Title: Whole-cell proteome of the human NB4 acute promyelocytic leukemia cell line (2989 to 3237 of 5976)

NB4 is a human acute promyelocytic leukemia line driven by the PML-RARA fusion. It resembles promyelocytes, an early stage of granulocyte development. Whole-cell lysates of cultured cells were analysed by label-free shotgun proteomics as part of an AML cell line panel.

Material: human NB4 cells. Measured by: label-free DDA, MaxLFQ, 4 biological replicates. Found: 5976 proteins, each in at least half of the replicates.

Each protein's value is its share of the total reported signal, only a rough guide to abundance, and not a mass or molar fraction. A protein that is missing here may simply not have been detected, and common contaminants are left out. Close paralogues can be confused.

Tubulin beta-3 chain (TUBB3) [Q13509]: 30 ppm; Cyclin-dependent kinases regulatory subunit 1 (CKS1B) [P61024]: 30 ppm; D-beta-hydroxybutyrate dehydrogenase, mitochondrial (BDH1) [Q02338]: 30 ppm; Superkiller complex protein 2 (SKIC2) [Q15477]: 30 ppm; Kinesin-like protein KIF20B (KIF20B) [Q96Q89]: 30 ppm; Calcineurin B homologous protein 1 (CHP1) [Q99653]: 30 ppm; RNA exonuclease 4 (REXO4) [Q9GZR2]: 30 ppm; Cyclic GMP-AMP synthase (CGAS) [Q8N884]: 30 ppm; Serine/threonine-protein kinase WNK1 (WNK1) [Q9H4A3]: 30 ppm; Man(5)GlcNAc(2)-PP-dolichol translocation protein RFT1 (RFT1) [Q96AA3]: 30 ppm; Dehydrogenase/reductase SDR family member 7B (DHRS7B) [Q6IAN0]: 30 ppm; CCR4-NOT transcription complex subunit 3 (CNOT3) [O75175]: 30 ppm; U3 small nucleolar ribonucleoprotein protein IMP3 (IMP3) [Q9NV31]: 30 ppm; Lipid scramblase CLPTM1L (CLPTM1L) [Q96KA5]: 30 ppm; Large ribosomal subunit protein mL64 (GADD45GIP1) [Q8TAE8]: 30 ppm; Protein FAM107B (FAM107B) [Q9H098]: 30 ppm; Dimethyladenosine transferase 2, mitochondrial (TFB2M) [Q9H5Q4]: 30 ppm; Serine/threonine-protein phosphatase 4 regulatory subunit 3B (PPP4R3B) [Q5MIZ7]: 30 ppm; RAC-alpha serine/threonine-protein kinase (AKT1) [P31749]: 30 ppm; Ubiquilin-2 (UBQLN2) [Q9UHD9]: 30 ppm; Histone deacetylase complex subunit SAP130 (SAP130) [Q9H0E3]: 29 ppm; Ubiquitin-like protein 4A (UBL4A) [P11441]: 29 ppm; Protein O-glucosyltransferase 3 (POGLUT3) [Q7Z4H8]: 29 ppm; OCIA domain-containing protein 2 (OCIAD2) [Q56VL3]: 29 ppm; Deoxynucleotidyltransferase terminal-interacting protein 1 (DNTTIP1) [Q9H147]: 29 ppm; Protein kinase C alpha type (PRKCA) [P17252]: 29 ppm.
Alpha-globin transcription factor CP2 (TFCP2) [Q12800]: 29 ppm; DNA polymerase delta subunit 3 (POLD3) [Q15054]: 29 ppm; COMM domain-containing protein 1 (COMMD1) [Q8N668]: 29 ppm; Mitochondrial fission 1 protein (FIS1) [Q9Y3D6]: 29 ppm; High mobility group nucleosome-binding domain-containing protein 4 (HMGN4) [O00479]: 29 ppm, found in 3 of 4; Structural maintenance of chromosomes protein 5 (SMC5) [Q8IY18]: 29 ppm; Polynucleotide 5'-hydroxyl-kinase NOL9 (NOL9) [Q5SY16]: 29 ppm; Cytochrome b-245 light chain (CYBA) [P13498]: 29 ppm; Vacuolar protein sorting-associated protein 33B (VPS33B) [Q9H267]: 29 ppm; Adenosine 3'-phospho 5'-phosphosulfate transporter 1 (SLC35B2) [Q8TB61]: 29 ppm; Poly(A) RNA polymerase, mitochondrial (MTPAP) [Q9NVV4]: 29 ppm; Meiosis-specific nuclear structural protein 1 (MNS1) [Q8NEH6]: 29 ppm, found in 2 of 4; Histone chaperone ASF1A (ASF1A) [Q9Y294]: 29 ppm; NADH dehydrogenase [ubiquinone] iron-sulfur protein 8, mitochondrial (NDUFS8) [O00217]: 29 ppm; B-cell receptor-associated protein 29 (BCAP29) [Q9UHQ4]: 29 ppm; Cell cycle control protein 50A (TMEM30A) [Q9NV96]: 29 ppm; Histone acetyltransferase KAT7 (KAT7) [O95251]: 29 ppm; Intersectin-2 (ITSN2) [Q9NZM3]: 29 ppm; Transmembrane emp24 domain-containing protein 7 (TMED7/TICAM2) [Q9Y3B3]: 29 ppm; Calcium uniporter protein, mitochondrial (MCU) [Q8NE86]: 29 ppm; WD repeat-containing protein 48 (WDR48) [Q8TAF3]: 29 ppm; Serine/threonine-protein phosphatase 6 regulatory ankyrin repeat subunit B (ANKRD44) [Q8N8A2]: 29 ppm; Microtubule-associated protein RP/EB family member 2 (MAPRE2) [Q15555]: 29 ppm; Spermatid perinuclear RNA-binding protein (STRBP) [Q96SI9]: 29 ppm; Lipoamide acyltransferase component of branched-chain alpha-keto acid dehydrogenase complex, mitochondrial (DBT) [P11182]: 29 ppm; High mobility group protein 20A (HMG20A) [Q9NP66]: 29 ppm.
Lysine-specific demethylase 5C (KDM5C) [P41229]: 29 ppm; Exocyst complex component 1 (EXOC1) [Q9NV70]: 29 ppm; Calcium/calmodulin-dependent protein kinase type II subunit gamma (CAMK2G) [Q13555]: 29 ppm; Histone PARylation factor 1 (HPF1) [Q9NWY4]: 29 ppm; Tether containing UBX domain for GLUT4 (ASPSCR1) [Q9BZE9]: 29 ppm; Large ribosomal subunit protein uL30m (MRPL30) [Q8TCC3]: 29 ppm; EKC/KEOPS complex subunit TP53RK (TP53RK) [Q96S44]: 29 ppm; Nuclear envelope pore membrane protein POM 121 (POM121) [Q96HA1]: 29 ppm; SWI/SNF-related matrix-associated actin-dependent regulator of chromatin subfamily D member 1 (SMARCD1) [Q96GM5]: 29 ppm; Solute carrier family 38 member 10 (SLC38A10) [Q9HBR0]: 29 ppm; HEAT repeat-containing protein 5B (HEATR5B) [Q9P2D3]: 29 ppm; CREB-binding protein (CREBBP) [Q92793]: 29 ppm; Complex I assembly factor TIMMDC1, mitochondrial (TIMMDC1) [Q9NPL8]: 29 ppm; Small ribosomal subunit protein uS3m (MRPS24) [Q96EL2]: 29 ppm; Charged multivesicular body protein 2a (CHMP2A) [O43633]: 28 ppm; Friend leukemia integration 1 transcription factor (FLI1) [Q01543]: 28 ppm; Probable E3 ubiquitin-protein ligase HERC4 (HERC4) [Q5GLZ8]: 28 ppm; Protein-lysine N-trimethyltransferase SMYD5 (SMYD5) [Q6GMV2]: 28 ppm; tRNA (adenine(58)-N(1))-methyltransferase catalytic subunit TRMT61A (TRMT61A) [Q96FX7]: 28 ppm; Actin-binding protein WASF2 (WASF2) [Q9Y6W5]: 28 ppm; Periphilin-1 (PPHLN1) [Q8NEY8]: 28 ppm; Haloacid dehalogenase-like hydrolase domain-containing protein 2 (HDHD2) [Q9H0R4]: 28 ppm; HCLS1-associated protein X-1 (HAX1) [O00165]: 28 ppm; Serine/threonine-protein kinase TBK1 (TBK1) [Q9UHD2]: 28 ppm; Glutamate--cysteine ligase catalytic subunit (GCLC) [P48506]: 28 ppm; Dipeptidyl peptidase 9 (DPP9) [Q86TI2]: 28 ppm.
Phospholipase DDHD1 (DDHD1) [Q8NEL9]: 28 ppm, found in 3 of 4; CCR4-NOT transcription complex subunit 10 (CNOT10) [Q9H9A5]: 28 ppm; AT-rich interactive domain-containing protein 1B (ARID1B) [Q8NFD5]: 28 ppm; Ubiquitin carboxyl-terminal hydrolase 22 (USP22) [Q9UPT9]: 28 ppm; Phosphatidylserine synthase 1 (PTDSS1) [P48651]: 28 ppm; Notchless protein homolog 1 (NLE1) [Q9NVX2]: 28 ppm; BRISC and BRCA1-A complex member 1 (BABAM1) [Q9NWV8]: 28 ppm; Ubiquitin-conjugating enzyme E2 E1 (UBE2E1) [P51965]: 28 ppm, found in 3 of 4; Protein timeless homolog (TIMELESS) [Q9UNS1]: 28 ppm; Transformer-2 protein homolog alpha (TRA2A) [Q13595]: 28 ppm; Ragulator complex protein LAMTOR3 (LAMTOR3) [Q9UHA4]: 28 ppm; Serine protease HTRA2, mitochondrial (HTRA2) [O43464]: 28 ppm; Serine/threonine-protein phosphatase 6 regulatory ankyrin repeat subunit A (ANKRD28) [O15084]: 28 ppm; E3 ubiquitin-protein ligase RNF126 (RNF126) [Q9BV68]: 28 ppm; DNA-directed RNA polymerase III subunit RPC1 (POLR3A) [O14802]: 28 ppm; Protein numb homolog (NUMB) [P49757]: 28 ppm; Proline-rich protein PRCC (PRCC) [Q92733]: 28 ppm; Cleavage and polyadenylation specificity factor subunit 4 (CPSF4) [O95639]: 28 ppm; Translation initiation factor eIF2 assembly protein (CDC123) [O75794]: 28 ppm; Transmembrane protein 11, mitochondrial (TMEM11) [P17152]: 28 ppm; WD repeat-containing protein 76 (WDR76) [Q9H967]: 28 ppm; Stearoyl-CoA desaturase (SCD) [O00767]: 28 ppm; Histone-lysine N-methyltransferase 2A (KMT2A) [Q03164]: 28 ppm; Ferredoxin-2, mitochondrial (FDX2) [Q6P4F2]: 28 ppm; Protein O-GlcNAcase (OGA) [O60502]: 28 ppm; Transcription initiation factor TFIID subunit 4 (TAF4) [O00268]: 28 ppm.
LanC-like protein 2 (LANCL2) [Q9NS86]: 28 ppm; RAB7A-interacting MON1-CCZ1 complex subunit 1 (RIMOC1) [A6NDU8]: 28 ppm; Protein PAXX (PAXX) [Q9BUH6]: 28 ppm; RCC1-like G exchanging factor-like protein (RCC1L) [Q96I51]: 28 ppm; TNF receptor-associated factor 2 (TRAF2) [Q12933]: 28 ppm; Elongator complex protein 2 (ELP2) [Q6IA86]: 28 ppm; Glycine cleavage system H protein, mitochondrial (GCSH) [P23434]: 28 ppm; Acyl-coenzyme A thioesterase 9, mitochondrial (ACOT9) [Q9Y305]: 28 ppm; DNA oxidative demethylase ALKBH2 (ALKBH2) [Q6NS38]: 28 ppm; SAP30-binding protein (SAP30BP) [Q9UHR5]: 27 ppm; Propionyl-CoA carboxylase beta chain, mitochondrial (PCCB) [P05166]: 27 ppm; Rootletin (CROCC) [Q5TZA2]: 27 ppm; LIM domain and actin-binding protein 1 (LIMA1) [Q9UHB6]: 27 ppm; Beta/gamma crystallin domain-containing protein 1 (CRYBG1) [Q9Y4K1]: 27 ppm; Sarcolemmal membrane-associated protein (SLMAP) [Q14BN4]: 27 ppm; RNA-binding protein 42 (RBM42) [Q9BTD8]: 27 ppm; Phosphopantothenate--cysteine ligase (PPCS) [Q9HAB8]: 27 ppm; Protein transport protein Sec24A (SEC24A) [O95486]: 27 ppm; Type II inositol 1,4,5-trisphosphate 5-phosphatase (INPP5B) [P32019]: 27 ppm; Proteasomal ATPase-associated factor 1 (PAAF1) [Q9BRP4]: 27 ppm; tRNA (uracil-5-)-methyltransferase homolog A (TRMT2A) [Q8IZ69]: 27 ppm; Acyl-coenzyme A thioesterase 2, mitochondrial (ACOT2) [P49753]: 27 ppm; Histone acetyltransferase KAT8 (KAT8) [Q9H7Z6]: 27 ppm; Transcription initiation factor TFIID subunit 6 (TAF6) [P49848]: 27 ppm; Large ribosomal subunit protein uL16m (MRPL16) [Q9NX20]: 27 ppm; DNA-3-methyladenine glycosylase (MPG) [P29372]: 27 ppm.
General transcription factor IIE subunit 1 (GTF2E1) [P29083]: 27 ppm; Mortality factor 4-like protein 2 (MORF4L2) [Q15014]: 27 ppm; Cyclin-dependent kinase 5 (CDK5) [Q00535]: 27 ppm; Ribonuclease P protein subunit p40 (RPP40) [O75818]: 27 ppm; RNA-binding protein 7 (RBM7) [Q9Y580]: 27 ppm; Transcription intermediary factor 1-alpha (TRIM24) [O15164]: 27 ppm; Mevalonate kinase (MVK) [Q03426]: 27 ppm; Pentatricopeptide repeat-containing protein 1, mitochondrial (PTCD1) [O75127]: 27 ppm; Origin recognition complex subunit 4 (ORC4) [O43929]: 27 ppm; Deoxyhypusine synthase (DHPS) [P49366]: 27 ppm; COMM domain-containing protein 4 (COMMD4) [Q9H0A8]: 27 ppm; Acid ceramidase (ASAH1) [Q13510]: 27 ppm; Tubulin beta-2B chain (TUBB2B) [Q9BVA1]: 27 ppm; Urokinase plasminogen activator surface receptor (PLAUR) [Q03405]: 27 ppm; Transcription factor IIIA (GTF3A) [Q92664]: 27 ppm; Dachshund homolog 1 (DACH1) [Q9UI36]: 27 ppm; Protein jagunal homolog 1 (JAGN1) [Q8N5M9]: 27 ppm; Ubiquitin-conjugating enzyme E2 G1 (UBE2G1) [P62253]: 27 ppm; RNA-binding protein 33 (RBM33) [Q96EV2]: 27 ppm; Complement decay-accelerating factor (CD55) [P08174]: 27 ppm; Integrator complex subunit 6 (INTS6) [Q9UL03]: 27 ppm; Ankyrin repeat domain-containing protein 17 (ANKRD17) [O75179]: 27 ppm; E3 ubiquitin-protein ligase RING2 (RNF2) [Q99496]: 27 ppm; Neutrophil cytosol factor 4 (NCF4) [Q15080]: 27 ppm; NHL repeat-containing protein 2 (NHLRC2) [Q8NBF2]: 27 ppm; Protein pelota homolog (PELO) [Q9BRX2]: 27 ppm.
NADH dehydrogenase [ubiquinone] iron-sulfur protein 5 (NDUFS5) [O43920]: 27 ppm; Mitochondrial import receptor subunit TOM7 homolog (TOMM7) [Q9P0U1]: 27 ppm; Vacuolar protein sorting-associated protein 28 homolog (VPS28) [Q9UK41]: 27 ppm; Protein SAAL1 (SAAL1) [Q96ER3]: 27 ppm; Nuclear valosin-containing protein-like (NVL) [O15381]: 27 ppm; G patch domain-containing protein 4 (GPATCH4) [Q5T3I0]: 27 ppm; Mitogen-activated protein kinase kinase kinase 7 (MAP3K7) [O43318]: 27 ppm, found in 3 of 4; CCR4-NOT transcription complex subunit 2 (CNOT2) [Q9NZN8]: 27 ppm; Histone-lysine N-methyltransferase EHMT2 (EHMT2) [Q96KQ7]: 27 ppm; RAF proto-oncogene serine/threonine-protein kinase (RAF1) [P04049]: 27 ppm; Active breakpoint cluster region-related protein (ABR) [Q12979]: 27 ppm; Box C/D snoRNA protein 1 (ZNHIT6) [Q9NWK9]: 27 ppm; Pseudouridine-5'-phosphatase (PUDP) [Q08623]: 27 ppm; Spermatogenesis-defective protein 39 homolog (VIPAS39) [Q9H9C1]: 27 ppm; Transmembrane protein 126A (TMEM126A) [Q9H061]: 26 ppm; Peroxisomal biogenesis factor 19 (PEX19/DCAF8) [P40855]: 26 ppm; Microsomal glutathione S-transferase 1 (MGST1) [P10620]: 26 ppm; Sequestosome-1 (SQSTM1) [Q13501]: 26 ppm; TGF-beta-activated kinase 1 and MAP3K7-binding protein 1 (TAB1) [Q15750]: 26 ppm; NADH dehydrogenase [ubiquinone] 1 alpha subcomplex subunit 12 (NDUFA12) [Q9UI09]: 26 ppm; NADH dehydrogenase [ubiquinone] 1 beta subcomplex subunit 4 (NDUFB4) [O95168]: 26 ppm; Rab GDP dissociation inhibitor alpha (GDI1) [P31150]: 26 ppm; Pleckstrin homology domain-containing family O member 2 (PLEKHO2) [Q8TD55]: 26 ppm; Chromodomain-helicase-DNA-binding protein 8 (CHD8) [Q9HCK8]: 26 ppm; Exosome complex component RRP40 (EXOSC3) [Q9NQT5]: 26 ppm; m-AAA protease-interacting protein 1, mitochondrial (MAIP1) [Q8WWC4]: 26 ppm.
Vacuolar fusion protein CCZ1 homolog (CCZ1/CCZ1B) [P86791]: 26 ppm; Zinc finger CCCH-type with G patch domain-containing protein (ZGPAT) [Q8N5A5]: 26 ppm; Hematopoietic SH2 domain-containing protein (HSH2D) [Q96JZ2]: 26 ppm; E3 ubiquitin-protein ligase RNF113A (RNF113A) [O15541]: 26 ppm; Tissue alpha-L-fucosidase (FUCA1) [P04066]: 26 ppm; [Pyruvate dehydrogenase (acetyl-transferring)] kinase isozyme 1, mitochondrial (PDK1) [Q15118]: 26 ppm; Dehydrogenase/reductase SDR family member 7 (DHRS7) [Q9Y394]: 26 ppm; tRNA N6-adenosine threonylcarbamoyltransferase (OSGEP) [Q9NPF4]: 26 ppm; Probable thioesterase PNKD (PNKD) [Q8N490]: 26 ppm; Ribosome-recycling factor, mitochondrial (MRRF) [Q96E11]: 26 ppm; Ubiquitin conjugation factor E4 B (UBE4B) [O95155]: 26 ppm; Kinetochore protein Spc24 (SPC24) [Q8NBT2]: 26 ppm; Mediator of RNA polymerase II transcription subunit 12 (MED12) [Q93074]: 26 ppm; Zinc finger protein 830 (ZNF830) [Q96NB3]: 26 ppm; Tonsoku-like protein (TONSL) [Q96HA7]: 26 ppm; Large ribosomal subunit protein mL42 (MRPL42) [Q9Y6G3]: 26 ppm; Rac GTPase-activating protein 1 (RACGAP1) [Q9H0H5]: 26 ppm; WASH complex subunit 5 (WASHC5) [Q12768]: 26 ppm; NLR family CARD domain-containing protein 3 (NLRC3) [Q7RTR2]: 26 ppm; Uncharacterized protein KIAA2013 (KIAA2013) [Q8IYS2]: 26 ppm; Protein tyrosine phosphatase receptor type C-associated protein (PTPRCAP) [Q14761]: 26 ppm; Peroxisomal bifunctional enzyme (EHHADH) [Q08426]: 26 ppm; ATPase MORC2 (MORC2) [Q9Y6X9]: 26 ppm; Endophilin-B2 (SH3GLB2) [Q9NR46]: 26 ppm; Pseudouridylate synthase RPUSD2 (RPUSD2) [Q8IZ73]: 26 ppm; Aprataxin (APTX) [Q7Z2E3]: 26 ppm.
CD2 antigen cytoplasmic tail-binding protein 2 (CD2BP2) [O95400]: 26 ppm; Chitobiosyldiphosphodolichol beta-mannosyltransferase (ALG1) [Q9BT22]: 26 ppm; Plasma alpha-L-fucosidase (FUCA2) [Q9BTY2]: 26 ppm; N-terminal Xaa-Pro-Lys N-methyltransferase 1 (NTMT1) [Q9BV86]: 26 ppm; Protein FAM76B (FAM76B) [Q5HYJ3]: 26 ppm; Ubiquitin-conjugating enzyme E2 A (UBE2A) [P49459]: 26 ppm; Polypyrimidine tract-binding protein 3 (PTBP3) [O95758]: 26 ppm; Mitochondrial peptide methionine sulfoxide reductase (MSRA) [Q9UJ68]: 26 ppm; COMM domain-containing protein 8 (COMMD8) [Q9NX08]: 26 ppm; Sortilin-related receptor (SORL1) [Q92673]: 26 ppm; RING-type E3 ubiquitin-protein ligase PPIL2 (PPIL2) [Q13356]: 26 ppm; Alpha-1,6-mannosyl-glycoprotein 2-beta-N-acetylglucosaminyltransferase (MGAT2) [Q10469]: 26 ppm; Dual specificity protein phosphatase 12 (DUSP12) [Q9UNI6]: 26 ppm; Transcription factor 4 (TCF4) [P15884]: 26 ppm, found in 3 of 4; 5-formyltetrahydrofolate cyclo-ligase (MTHFS) [P49914]: 26 ppm; Fibronectin type III domain-containing protein 3B (FNDC3B) [Q53EP0]: 26 ppm; Calcium-binding and coiled-coil domain-containing protein 2 (CALCOCO2) [Q13137]: 26 ppm; Calcium/calmodulin-dependent protein kinase type 1 (CAMK1) [Q14012]: 26 ppm; Rab GTPase-binding effector protein 1 (RABEP1) [Q15276]: 26 ppm; Signal recognition particle 19 kDa protein (SRP19) [P09132]: 25 ppm; TRPM8 channel-associated factor 1 (TCAF1) [Q9Y4C2]: 25 ppm; Protein unc-119 homolog B (UNC119B) [A6NIH7]: 25 ppm; Major centromere autoantigen B (CENPB) [P07199]: 25 ppm; Ubiquitin domain-containing protein UBFD1 (UBFD1) [O14562]: 25 ppm; Mitotic deacetylase-associated SANT domain protein (MIDEAS) [Q6PJG2]: 25 ppm; Glomulin (GLMN) [Q92990]: 25 ppm.
Armadillo repeat-containing protein 1 (ARMC1) [Q9NVT9]: 25 ppm; Probable cysteine--tRNA ligase, mitochondrial (CARS2) [Q9HA77]: 25 ppm; Dual specificity protein kinase CLK3 (CLK3) [P49761]: 25 ppm; Nesprin-1 (SYNE1) [Q8NF91]: 25 ppm; CCR4-NOT transcription complex subunit 11 (CNOT11) [Q9UKZ1]: 25 ppm; Mitochondrial adenyl nucleotide antiporter SLC25A24 (SLC25A24) [Q6NUK1]: 25 ppm; WW domain-containing adapter protein with coiled-coil (WAC) [Q9BTA9]: 25 ppm; Propionyl-CoA carboxylase alpha chain, mitochondrial (PCCA) [P05165]: 25 ppm; Pseudouridylate synthase TRUB1 (TRUB1) [Q8WWH5]: 25 ppm; Mitofusin-2 (MFN2) [O95140]: 25 ppm; BRCA2-interacting transcriptional repressor EMSY (EMSY) [Q7Z589]: 25 ppm; Ubiquinone biosynthesis protein COQ9, mitochondrial (COQ9) [O75208]: 25 ppm; GMP reductase 2 (GMPR2) [Q9P2T1]: 25 ppm; GA-binding protein subunit beta-1 (GABPB1) [Q06547]: 25 ppm; Ribosomal oxygenase 1 (RIOX1) [Q9H6W3]: 25 ppm.